== Intermediate filament protein ifa-4 (ifa-4), Caenorhabditis elegans ==

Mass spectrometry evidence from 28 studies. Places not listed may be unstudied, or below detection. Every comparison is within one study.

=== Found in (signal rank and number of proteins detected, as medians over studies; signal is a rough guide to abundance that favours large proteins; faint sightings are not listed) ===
whole body (Caenorhabditis elegans with Salmonella enterica) — #68 of 320 (1 study)
young adult — #330 of 4900 (3 studies, 260 to 630)
whole animal — #550 of 4300 (5 studies, 340 to 980)
whole organism — #530 of 3800 (7 studies, 160 to 1200)
whole body — #820 of 5100 (6 studies, 55 to 1200)
gravid adult — #680 of 3400 (1 study)
whole worm — #830 of 1400 (1 study)
dauer larva — #1300 of 3100 (1 study)
L4 larva — #1900 of 6000 (1 study)
adult worm — #1200 of 2100 (1 study)

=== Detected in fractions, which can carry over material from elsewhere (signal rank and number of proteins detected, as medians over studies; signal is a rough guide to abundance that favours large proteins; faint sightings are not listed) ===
whole animal, insoluble fraction — #700 of 3900 (1 study)

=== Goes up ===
adult day 10 vs adult day 1 — single whole adult Caenorhabditis elegans worms — 2.1× (n=10)
mobility class C vs mobility class B — single whole aged Caenorhabditis elegans worms — 1.5× (n=10)
day 6 vs day 0, wild type — insoluble protein aggregates from Caenorhabditis elegans — 11× (n=3)
day 15 vs day 1 of adulthood, wild type — whole adult C. elegans worms — 1.7× (n=4)
adult day 12 vs adult day 2, both control RNAi — whole adult Caenorhabditis elegans worms fed E. coli HT115 — 2.7× (n=5)

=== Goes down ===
L3 larvae (exiting dauer) vs dauer larvae — whole daf-2(e1370) mutant Caenorhabditis elegans larvae — quantified only in dauer (n=3)

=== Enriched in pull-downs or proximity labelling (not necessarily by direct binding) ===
GFP-BBLN-1 pull-down vs GFP alone — anti-GFP pull-downs from Caenorhabditis elegans animals grown in liquid culture — 75× (n=3)
GS::RPM-1 (wild-type or ligase-dead) pull-down vs GS::GFP pull-down — mixed-stage Caenorhabditis elegans whole-animal lysates, GS-tag affinity purifications — 3.1× (n=6)
ENDU-2::EGFP pull-down vs control pull-down — anti-GFP immunoprecipitates from Caenorhabditis elegans animals — 7.6× (n=2)

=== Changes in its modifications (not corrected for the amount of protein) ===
K128 ubiquitination (diGly remnant on lysine) (P90900): rpn-6 RNAi vs empty-vector RNAi — whole day-5 adult Caenorhabditis elegans worms — 2.3× lower (n=3)